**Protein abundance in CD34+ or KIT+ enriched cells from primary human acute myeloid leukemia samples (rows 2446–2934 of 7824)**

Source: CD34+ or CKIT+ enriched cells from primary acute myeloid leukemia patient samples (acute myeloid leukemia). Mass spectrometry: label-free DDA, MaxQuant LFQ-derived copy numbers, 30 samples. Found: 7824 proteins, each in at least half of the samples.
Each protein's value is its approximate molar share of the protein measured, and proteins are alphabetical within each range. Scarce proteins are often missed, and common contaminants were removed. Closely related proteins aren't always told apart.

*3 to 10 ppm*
ACSF2 (Medium-chain acyl-CoA ligase ACSF2, mitochondrial); ALDH3A2 (Aldehyde dehydrogenase family 3 member A2); ANPEP (Aminopeptidase N); C19orf53 (Leydig cell tumor 10 kDa protein homolog); CDK5 (Cyclin-dependent kinase 5); CETN2 (Centrin-2); CIAO2B (Cytosolic iron-sulfur assembly component 2B); CNOT9 (CCR4-NOT transcription complex subunit 9); DDB2 (DNA damage-binding protein 2); EIF2B3 (Translation initiation factor eIF2B subunit gamma); GALNT1 (Polypeptide N-acetylgalactosaminyltransferase 1); GMIP (GEM-interacting protein); GNAQ (Guanine nucleotide-binding protein G(q) subunit alpha); GNL1 (Guanine nucleotide-binding protein-like 1); GRIPAP1 (GRIP1-associated protein 1); HP (Haptoglobin); IDUA (Alpha-L-iduronidase); MAP2K1 (Dual specificity mitogen-activated protein kinase kinase 1); MRPL18 (Large ribosomal subunit protein uL18m); NUP43 (Nucleoporin Nup43); OPA3 (Optic atrophy 3 protein); OVCA2 (Esterase OVCA2).
PAIP1 (Polyadenylate-binding protein-interacting protein 1); PCYT2 (Ethanolamine-phosphate cytidylyltransferase); PDXDC1 (Pyridoxal-dependent decarboxylase domain-containing protein 1); PNO1 (RNA-binding protein PNO1); POLD4 (DNA polymerase delta subunit 4); PPM1B (Protein phosphatase 1B); PPME1 (Protein phosphatase methylesterase 1); PPP2CA (Serine/threonine-protein phosphatase 2A catalytic subunit alpha isoform); RAB31 (Ras-related protein Rab-31); RBBP5 (Retinoblastoma-binding protein 5); SRRM1 (Serine/arginine repetitive matrix protein 1); TAP1 (Antigen peptide transporter 1); TFRC (Transferrin receptor protein 1); THTPA (Thiamine-triphosphatase); TMX2 (Thioredoxin-related transmembrane protein 2); TNPO2 (Transportin-2); UTP3 (Something about silencing protein 10); VPS26C (Vacuolar protein sorting-associated protein 26C).

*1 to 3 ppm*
ABHD16A (Phosphatidylserine lipase ABHD16A); ACADSB (Short/branched chain specific acyl-CoA dehydrogenase, mitochondrial); ACSL3 (Fatty acid CoA ligase Acsl3); ACSL4 (Long-chain-fatty-acid--CoA ligase 4); ACY1 (Aminoacylase-1); ADGRE5 (Adhesion G protein-coupled receptor E5); ADI1 (Acireductone dioxygenase); ADNP (Activity-dependent neuroprotector homeobox protein).
AGFG1 (Arf-GAP domain and FG repeat-containing protein 1); AHSG (Alpha-2-HS-glycoprotein); AKR1B15 (Aldo-keto reductase family 1 member B15); ALDH3B1 (Aldehyde dehydrogenase family 3 member B1); ALG5 (Dolichyl-phosphate beta-glucosyltransferase); AP1S1 (AP-1 complex subunit sigma-1A); AP2S1 (AP-2 complex subunit sigma); AP3M1 (AP-3 complex subunit mu-1).
APOA1 (Apolipoprotein A-I); ARFGAP1 (ADP-ribosylation factor GTPase-activating protein 1); ARHGAP9 (Rho GTPase-activating protein 9); ARID1A (AT-rich interactive domain-containing protein 1A); ARL1 (ADP-ribosylation factor-like protein 1); ARL2 (ADP-ribosylation factor-like protein 2); ARL6IP4 (ADP-ribosylation factor-like protein 6-interacting protein 4); ARMC1 (Armadillo repeat-containing protein 1).
ARMC6 (Armadillo repeat-containing protein 6); ARSA (Arylsulfatase A); ARSB (Arylsulfatase B); ASDURF (ASNSD1 upstream open reading frame protein); ASL (Argininosuccinate lyase); ATAD3A (ATPase family AAA domain-containing protein 3A); ATG7 (Ubiquitin-like modifier-activating enzyme ATG7); ATP2B4 (Plasma membrane calcium-transporting ATPase 4).
AUP1 (Lipid droplet-regulating VLDL assembly factor AUP1); BAG1 (BAG family molecular chaperone regulator 1); BAG2 (BAG family molecular chaperone regulator 2); BAG6 (Large proline-rich protein BAG6); BAZ1B (Tyrosine-protein kinase BAZ1B); BCAT1 (Branched-chain-amino-acid aminotransferase, cytosolic); BCL7A (B-cell CLL/lymphoma 7 protein family member A); BCS1L (Mitochondrial chaperone BCS1).
BDH2 (Dehydrogenase/reductase SDR family member 6); BLOC1S5 (Biogenesis of lysosome-related organelles complex 1 subunit 5); BNIP1 (Vesicle transport protein SEC20); BORCS6 (BLOC-1-related complex subunit 6); BORCS7 (BLOC-1-related complex subunit 7); BORCS8 (BLOC-1-related complex subunit 8); BRD3 (Bromodomain-containing protein 3); BRD4 (Bromodomain-containing protein 4).
BST1 (ADP-ribosyl cyclase/cyclic ADP-ribose hydrolase 2); BST2 (Bone marrow stromal antigen 2); C1D (Nuclear nucleic acid-binding protein C1D); C9orf78 (Splicing factor C9orf78); CASP4 (Caspase-4); CCDC12 (Coiled-coil domain-containing protein 12); CCDC134 (Coiled-coil domain-containing protein 134); CCNK (Cyclin-K).
CD36 (Platelet glycoprotein 4); CD53 (Leukocyte surface antigen CD53); CD59 (CD59 glycoprotein); CDKN2AIPNL (CDKN2AIP N-terminal-like protein); CHMP1A (Charged multivesicular body protein 1a); CKAP5 (Cytoskeleton-associated protein 5); CKS1B (Cyclin-dependent kinases regulatory subunit 1); CLC (Galectin-10).
CLIP2 (CAP-Gly domain-containing linker protein 2); CLPB (Mitochondrial disaggregase); CLPX (ATP-dependent clpX-like chaperone, mitochondrial); CLYBL (Citramalyl-CoA lyase, mitochondrial); CMC4 (Cx9C motif-containing protein 4); CNOT1 (CCR4-NOT transcription complex subunit 1); CNPY4 (Protein canopy homolog 4); COA7 (Cytochrome c oxidase assembly factor 7).
COASY (Bifunctional coenzyme A synthase); COMMD1 (COMM domain-containing protein 1); COMMD7 (COMM domain-containing protein 7); COMMD8 (COMM domain-containing protein 8); COPS7A (COP9 signalosome complex subunit 7a); CPSF1 (Cleavage and polyadenylation specificity factor subunit 1); CRIP2 (Cysteine-rich protein 2); CRK (Adapter molecule crk).
CRNKL1 (Crooked neck-like protein 1); CSNK1A1 (Casein kinase I isoform alpha); CTCF (Transcriptional repressor CTCF); CTDP1 (RNA polymerase II subunit A C-terminal domain phosphatase); CTPS2 (CTP synthase 2); CUL2 (Cullin-2); CUL4B (Cullin-4B); CUL5 (Cullin-5).
CWC27 (Spliceosome-associated protein CWC27 homolog); CWF19L1 (CWF19-like protein 1); CXorf38 (Uncharacterized protein CXorf38); CYBA (Cytochrome b-245 light chain); CYBC1 (Cytochrome b-245 chaperone 1); DBR1 (Lariat debranching enzyme); DCTN4 (Dynactin subunit 4); DDX41 (Probable ATP-dependent RNA helicase DDX41).
DDX47 (Probable ATP-dependent RNA helicase DDX47); DDX56 (Probable ATP-dependent RNA helicase DDX56); DENND10 (DENN domain-containing protein 10); DERL1 (Derlin-1); DGKA (Diacylglycerol kinase alpha); DHRS7B (Dehydrogenase/reductase SDR family member 7B); DNAJC13 (DnaJ homolog subfamily C member 13); DNAJC3 (DnaJ homolog subfamily C member 3).
DNMT1 (DNA (cytosine-5)-methyltransferase 1); DNTTIP1 (Deoxynucleotidyltransferase terminal-interacting protein 1); DOCK11 (Dedicator of cytokinesis protein 11); DRG2 (Developmentally-regulated GTP-binding protein 2); DTD1 (D-aminoacyl-tRNA deacylase 1); DYNLT1 (Dynein light chain Tctex-type 1); EDC4 (Enhancer of mRNA-decapping protein 4); EEA1 (Early endosome antigen 1).
EIF2B2 (Translation initiation factor eIF2B subunit beta); EIF2B4 (Translation initiation factor eIF2B subunit delta); ELMO2 (Engulfment and cell motility protein 2); ELMOD2 (ELMO domain-containing protein 2); ELP3 (Elongator complex protein 3); EMC1 (ER membrane protein complex subunit 1); EMC3 (ER membrane protein complex subunit 3); EMC4 (ER membrane protein complex subunit 4).
EMC6 (ER membrane protein complex subunit 6); EMC7 (Endoplasmic reticulum membrane protein complex subunit 7); EMC8 (ER membrane protein complex subunit 8); EML3 (Echinoderm microtubule-associated protein-like 3); ERG (Transcriptional regulator ERG); EXOC5 (Exocyst complex component 5); EXOC7 (Exocyst complex component 7); EXOSC5 (Exosome complex component RRP46).
FAM3C (Protein FAM3C); FGFR1OP2 (FGFR1 oncogene partner 2); FHL3 (Four and a half LIM domains protein 3); FKBP11 (Peptidyl-prolyl cis-trans isomerase FKBP11); FLAD1 (FAD synthase); FN3KRP (Ketosamine-3-kinase); FTSJ3 (pre-rRNA 2'-O-ribose RNA methyltransferase FTSJ3); FXR2 (RNA-binding protein FXR2).
GALNT7 (N-acetylgalactosaminyltransferase 7); GALT (Galactose-1-phosphate uridylyltransferase); GATAD2B (Transcriptional repressor p66-beta); GBP2 (Guanylate-binding protein 2); GCLM (Glutamate--cysteine ligase regulatory subunit); GIT1 (ARF GTPase-activating protein GIT1); GLG1 (Golgi apparatus protein 1); GLTP (Glycolipid transfer protein).
GMPPA (Mannose-1-phosphate guanylyltransferase regulatory subunit alpha); GNA13 (Guanine nucleotide-binding protein subunit alpha-13); GNB4 (Guanine nucleotide-binding protein subunit beta-4); GNG7 (Guanine nucleotide-binding protein G(I)/G(S)/G(O) subunit gamma-7); GNPNAT1 (Glucosamine 6-phosphate N-acetyltransferase); GOLPH3 (Golgi phosphoprotein 3); GPALPP1 (GPALPP motifs-containing protein 1); GPKOW (G-patch domain and KOW motifs-containing protein).
GPSM3 (G-protein-signaling modulator 3); GPX7 (Glutathione peroxidase 7); GSTZ1 (Maleylacetoacetate isomerase); GTF3C4 (General transcription factor 3C polypeptide 4); GTF3C5 (General transcription factor 3C polypeptide 5); GTSF1 (Gametocyte-specific factor 1); GYG1 (Glycogenin-1); HCCS (Holocytochrome c-type synthase).
HDDC2 (5'-deoxynucleotidase HDDC2); HEXIM1 (Protein HEXIM1); HGS (Hepatocyte growth factor-regulated tyrosine kinase substrate); HIKESHI (Protein Hikeshi); HK2 (Hexokinase-2); HOPX (Homeodomain-only protein); HSH2D (Hematopoietic SH2 domain-containing protein); HSP90AA4P (Putative heat shock protein HSP 90-alpha A4).
HSPA14 (Heat shock 70 kDa protein 14); HTATIP2 (Protein HTATIP2); HTRA2 (Serine protease HTRA2, mitochondrial); HUWE1 (E3 ubiquitin-protein ligase HUWE1); IBA57 (Iron-sulfur cluster assembly factor IBA57, mitochondrial); IFT27 (Intraflagellar transport protein 27 homolog); IKBKG (NF-kappa-B essential modulator); IL1RAP (Interleukin-1 receptor accessory protein).
IMPA2 (Inositol monophosphatase 2); IMPDH1 (Inosine-5'-monophosphate dehydrogenase 1); INTS13 (Integrator complex subunit 13); INTS3 (Integrator complex subunit 3); IPO4 (Importin-4); IPO9 (Importin-9); IRAG2 (Inositol 1,4,5-triphosphate receptor associated 2); IRAK4 (Interleukin-1 receptor-associated kinase 4).
IRF5 (Interferon regulatory factor 5); ISCU (Iron-sulfur cluster assembly enzyme ISCU); ISY1 (Pre-mRNA-splicing factor ISY1 homolog); ITGAL (Integrin alpha-L); ITPR2 (Inositol 1,4,5-trisphosphate-gated calcium channel ITPR2); IWS1 (Protein IWS1 homolog); JUND (Transcription factor JunD); KCTD12 (BTB/POZ domain-containing protein KCTD12).
KIAA1143 (Uncharacterized protein KIAA1143); KPNA1 (Importin subunit alpha-5); KPNA5 (Importin subunit alpha-6); KPNA6 (Importin subunit alpha-7); KYAT3 (Kynurenine--oxoglutarate transaminase 3); LACTB2 (Endoribonuclease LACTB2); LANCL2 (LanC-like protein 2); LARP4B (La-related protein 4B).
LAS1L (Ribosomal biogenesis protein LAS1L); LAT2 (Linker for activation of T-cells family member 2); LDB1 (LIM domain-binding protein 1); LIPA (Lysosomal acid lipase/cholesteryl ester hydrolase); LPCAT1 (Lysophosphatidylcholine acyltransferase 1); LTF (Lactotransferrin); LYPLAL1 (Lysophospholipase-like protein 1); MACF1 (Microtubule-actin cross-linking factor 1, isoforms 1/2/3/4/5).
MAD1L1 (Mitotic spindle assembly checkpoint protein MAD1); MAK16 (Protein MAK16 homolog); MAP1LC3B2/MAP1LC3B (Microtubule-associated protein 1 light chain 3 beta 2); MAP2K4 (Dual specificity mitogen-activated protein kinase kinase 4); MBLAC2 (Acyl-coenzyme A thioesterase MBLAC2); MCU (Calcium uniporter protein, mitochondrial); MECR (Enoyl-[acyl-carrier-protein] reductase, mitochondrial); MED4 (Mediator of RNA polymerase II transcription subunit 4).
METTL1 (tRNA (guanine-N(7)-)-methyltransferase); MFF (Mitochondrial fission factor); Mgu (Uroporphyrinogen-III synthase); MLYCD (Malonyl-CoA decarboxylase, mitochondrial); MMAB (Corrinoid adenosyltransferase MMAB); MORF4L1 (Mortality factor 4-like protein 1); MPC2 (Mitochondrial pyruvate carrier 2); MPV17 (Mitochondrial inner membrane protein Mpv17).
MRGBP (MRG/MORF4L-binding protein); MRI1 (Methylthioribose-1-phosphate isomerase); MRPL10 (Large ribosomal subunit protein uL10m); MRPL16 (Large ribosomal subunit protein uL16m); MRPL20 (Large ribosomal subunit protein bL20m); MRPL21 (Large ribosomal subunit protein bL21m); MRPL28 (Large ribosomal subunit protein bL28m); MRPL48 (Large ribosomal subunit protein mL48).
MRPS12 (Small ribosomal subunit protein uS12m); MRPS14 (Small ribosomal subunit protein uS14m); MRPS2 (Small ribosomal subunit protein uS2m); MRPS24 (Small ribosomal subunit protein uS3m); MRPS28 (Small ribosomal subunit protein bS1m); MRPS34 (Small ribosomal subunit protein mS34); MTA1 (Metastasis-associated protein MTA1); MTCH1 (Mitochondrial carrier homolog 1).
MTFR1L (Mitochondrial fission regulator 1-like); MYADM (Myeloid-associated differentiation marker); NAGA (Alpha-N-acetylgalactosaminidase); NAPG (Gamma-soluble NSF attachment protein); NARS2 (Asparaginyl-tRNA synthetase); NCBP3 (Nuclear cap-binding protein subunit 3); NCEH1 (Neutral cholesterol ester hydrolase 1); NDUFAF3 (NADH dehydrogenase [ubiquinone] 1 alpha subcomplex assembly factor 3).
NDUFAF4 (NADH dehydrogenase [ubiquinone] 1 alpha subcomplex assembly factor 4); NECAP2 (Adaptin ear-binding coat-associated protein 2); NEK7 (Serine/threonine-protein kinase Nek7); NELFA (Negative elongation factor A); NFS1 (Cysteine desulfurase); NFYB (Nuclear transcription factor Y subunit beta); NFYC (Nuclear transcription factor Y subunit gamma); NIP7 (60S ribosome subunit biogenesis protein NIP7 homolog).
NLN (Neurolysin, mitochondrial); NOB1 (RNA-binding protein NOB1); NOP16 (Nucleolar protein 16); NOP9 (Nucleolar protein 9); NOSIP (Nitric oxide synthase-interacting protein); NPTN (Neuroplastin); NRDC (Nardilysin); NRM (Nurim).
NT5DC1 (5'-nucleotidase domain-containing protein 1); NTHL1 (Endonuclease III-like protein 1); NUB1 (NEDD8 ultimate buster 1); NUP153 (Nuclear pore complex protein Nup153); NUP160 (Nuclear pore complex protein Nup160); NUP214 (Nuclear pore complex protein Nup214); NUP58 (Nucleoporin p58/p45); NXT2 (NTF2-related export protein 2).
OAT (Ornithine aminotransferase, mitochondrial); OGA (Protein O-GlcNAcase); OGT (UDP-N-acetylglucosamine--peptide N-acetylglucosaminyltransferase 110 kDa subunit); OSBPL8 (Oxysterol-binding protein-related protein 8); OTULIN (Ubiquitin thioesterase otulin); P3H1 (Prolyl 3-hydroxylase 1); PAK1 (Serine/threonine-protein kinase PAK 1); PBRM1 (Protein polybromo-1).
PCIF1 (mRNA (2'-O-methyladenosine-N(6)-)-methyltransferase); PCYOX1L (Prenylcysteine oxidase 1-like); PDCD11 (Protein RRP5 homolog); PDE6D (Retinal rod rhodopsin-sensitive cGMP 3',5'-cyclic phosphodiesterase subunit delta); PDK3 ([Pyruvate dehydrogenase (acetyl-transferring)] kinase isozyme 3, mitochondrial); PDLIM7 (PDZ and LIM domain protein 7); PDPR (Pyruvate dehydrogenase phosphatase regulatory subunit, mitochondrial); PDXP (Chronophin).
PELP1 (Proline-, glutamic acid- and leucine-rich protein 1); PIGK (GPI-anchor transamidase); PIH1D1 (PIH1 domain-containing protein 1); PIK3CD (Phosphatidylinositol 4,5-bisphosphate 3-kinase catalytic subunit delta isoform); PLBD2 (Putative phospholipase B-like 2); PLD3 (5'-3' exonuclease PLD3); PLD4 (5'-3' exonuclease PLD4); PLOD3 (Multifunctional procollagen lysine hydroxylase and glycosyltransferase LH3).
PNKD (Probable thioesterase PNKD); POGLUT3 (Protein O-glucosyltransferase 3); POLB (DNA polymerase beta); POLR2A (DNA-directed RNA polymerase II subunit RPB1); POR (NADPH--cytochrome P450 reductase); PPIG (Peptidyl-prolyl cis-trans isomerase G); PPIP5K2 (Inositol hexakisphosphate and diphosphoinositol-pentakisphosphate kinase 2); PPOX (Protoporphyrinogen oxidase).
PPP1R12A (Protein phosphatase 1 regulatory subunit 12A); PPP1R9B (Neurabin-2); PPP6R3 (Serine/threonine-protein phosphatase 6 regulatory subunit 3); PRAF2 (PRA1 family protein 2); PRKACB (cAMP-dependent protein kinase catalytic subunit beta); PRP4K (Serine/threonine-protein kinase PRP4 homolog); PRPSAP1 (Phosphoribosyl pyrophosphate synthase-associated protein 1); PTCD3 (Small ribosomal subunit protein mS39).
PTK2B (Protein-tyrosine kinase 2-beta); PTPN12 (Tyrosine-protein phosphatase non-receptor type 12); PTTG1IP (Pituitary tumor-transforming gene 1 protein-interacting protein); PURA (Transcriptional activator protein Pur-alpha); PYCR2 (Pyrroline-5-carboxylate reductase 2); RAB38 (Ras-related protein Rab-38); RAB4A (Ras-related protein Rab-4A); RAB4B (Ras-related protein Rab-4B).
RABEP2 (Rab GTPase-binding effector protein 2); RABGGTA (Geranylgeranyl transferase type-2 subunit alpha); RABL6 (Rab-like protein 6); RBBP9 (Serine hydrolase RBBP9); RBM15 (RNA-binding protein 15); RBM28 (RNA-binding protein 28); RBM4 (RNA-binding protein 4); RCOR1 (REST corepressor 1).
RDH11 (Retinol dehydrogenase 11); RDH13 (Retinol dehydrogenase 13); RDH14 (Retinol dehydrogenase 14); RDX (Radixin); RGPD8 (RANBP2-like and GRIP domain-containing protein 8); RHOT1 (Mitochondrial Rho GTPase 1); RNASE6 (Ribonuclease K6); RNF2 (E3 ubiquitin-protein ligase RING2).
RNF20 (E3 ubiquitin-protein ligase BRE1A); RNF40 (E3 ubiquitin-protein ligase BRE1B); ROCK1 (Rho-associated protein kinase 1); RPF2 (Ribosome production factor 2 homolog); RPL7L1 (Ribosomal protein uL30-like); RPP30 (Ribonuclease P protein subunit p30); RPS19BP1 (Active regulator of SIRT1); RPS6KA1 (Ribosomal protein S6 kinase alpha-1).
RRAGC (Ras-related GTP-binding protein C); RRM1 (Ribonucleoside-diphosphate reductase large subunit); RRP12 (RRP12-like protein); RRP1B (Ribosomal RNA processing protein 1 homolog B); RRP7A (Ribosomal RNA-processing protein 7 homolog A); RRP8 (Ribosomal RNA-processing protein 8); RTF2 (Replication termination factor 2); RTN3 (Reticulon-3).
RUSF1 (RUS family member 1); SAMSN1 (SAM domain-containing protein SAMSN-1); SCLY (Selenocysteine lyase); SCRN1 (Secernin-1); SDSL (Serine dehydratase-like); SEC63 (Translocation protein SEC63 homolog); SERPINH1 (Serpin H1); SIKE1 (Suppressor of IKBKE 1).
SIPA1 (Signal-induced proliferation-associated protein 1); SLC25A10 (Mitochondrial dicarboxylate carrier); SLC25A18 (Mitochondrial glutamate carrier 2); SLC39A11 (Zinc transporter ZIP11); SLTM (SAFB-like transcription modulator); SMARCD3 (SWI/SNF-related matrix-associated actin-dependent regulator of chromatin subfamily D member 3); SMC4 (Structural maintenance of chromosomes protein 4); SNRNP27 (U4/U6.U5 small nuclear ribonucleoprotein 27 kDa protein).
SNTB1 (Beta-1-syntrophin); SNX17 (Sorting nexin-17); SNX27 (Sorting nexin-27); SPAG9 (C-Jun-amino-terminal kinase-interacting protein 4); SPECC1 (Cytospin-B); SPI1 (Transcription factor PU.1); SPINK2 (Serine protease inhibitor Kazal-type 2); SSNA1 (Microtubule nucleation factor SSNA1).
STAM (Signal transducing adapter molecule 1); STAU1 (Double-stranded RNA-binding protein Staufen homolog 1); STRN3 (Striatin-3); STUB1 (E3 ubiquitin-protein ligase CHIP); STXBP3 (Syntaxin-binding protein 3); SUPT6H (Transcription elongation factor SPT6); SUPV3L1 (ATP-dependent RNA helicase SUPV3L1, mitochondrial); TACC3 (Transforming acidic coiled-coil-containing protein 3).
TAF9 (Transcription initiation factor TFIID subunit 9); TANGO2 (Transport and Golgi organization protein 2 homolog); TAP2 (Antigen peptide transporter 2); TAPBP (Tapasin); TBCE (Tubulin-specific chaperone E); TEX264 (Testis-expressed protein 264); TGFB1 (Transforming growth factor beta-1 proprotein); THOC2 (THO complex subunit 2).
THOC5 (THO complex subunit 5); TICAM2 (TIR domain-containing adapter molecule 2); TIMM17B (Mitochondrial import inner membrane translocase subunit Tim17-B); TIMM21 (Mitochondrial import inner membrane translocase subunit Tim21); TLE3 (Transducin-like enhancer protein 3); TM9SF4 (Transmembrane 9 superfamily member 4); TMEM160 (Transmembrane protein 160); TNPO3 (Transportin-3).
TP53I3 (Quinone oxidoreductase PIG3); TRAM1 (Translocating chain-associated membrane protein 1); TRMT1 (tRNA (guanine(26)-N(2))-dimethyltransferase); TRMT1L (tRNA (guanine(27)-N(2))-dimethyltransferase); TRMT6 (tRNA (adenine(58)-N(1))-methyltransferase non-catalytic subunit TRM6); TSC22D4 (TSC22 domain family protein 4); TSR1 (Pre-rRNA-processing protein TSR1 homolog); TTC19 (Tetratricopeptide repeat protein 19, mitochondrial).
TTC38 (Tetratricopeptide repeat protein 38); TUBB3 (Tubulin beta-3 chain); TXNL4A (Thioredoxin-like protein 4A); UBAP2L (Ubiquitin-associated protein 2-like); UBE2D1 (Ubiquitin-conjugating enzyme E2 D1); UBE2J1 (Ubiquitin-conjugating enzyme E2 J1); UBE2Z (Ubiquitin-conjugating enzyme E2 Z); UBXN4 (UBX domain-containing protein 4).
UCK2 (Uridine-cytidine kinase 2); UGDH (UDP-glucose 6-dehydrogenase); USP48 (Ubiquitin carboxyl-terminal hydrolase 48); UTP14A (U3 small nucleolar RNA-associated protein 14 homolog A); UTP15 (U3 small nucleolar RNA-associated protein 15 homolog); VPS11 (Vacuolar protein sorting-associated protein 11 homolog); VPS16 (Vacuolar protein sorting-associated protein 16 homolog); VPS33A (Vacuolar protein sorting-associated protein 33A).
VPS33B (Vacuolar protein sorting-associated protein 33B); VPS35L (VPS35 endosomal protein-sorting factor-like); VPS45 (Vacuolar protein sorting-associated protein 45); VPS4A (Vacuolar protein sorting-associated protein 4A); VSIR (V-type immunoglobulin domain-containing suppressor of T-cell activation); WASHC2A (WASH complex subunit 2A); WASHC5 (WASH complex subunit 5); WDR36 (WD repeat-containing protein 36).
WDR43 (WD repeat-containing protein 43); WDR70 (WD repeat-containing protein 70); WDR74 (WD repeat-containing protein 74); XAB2 (Pre-mRNA-splicing factor SYF1); XPO5 (Exportin-5); XRCC4 (DNA repair protein XRCC4); YARS2 (Tyrosine--tRNA ligase, mitochondrial); YLPM1 (YLP motif-containing protein 1).
YTHDF3 (YTH domain-containing family protein 3); YY1 (Transcriptional repressor protein YY1); ZC3H11A (Zinc finger CCCH domain-containing protein 11A); ZC3H14 (Zinc finger CCCH domain-containing protein 14); ZC3H18 (Zinc finger CCCH domain-containing protein 18); ZC3HC1 (Zinc finger C3HC-type protein 1); ZCCHC8 (Zinc finger CCHC domain-containing protein 8); ZNF22 (Zinc finger protein 22).
ZNF787 (Zinc finger protein 787).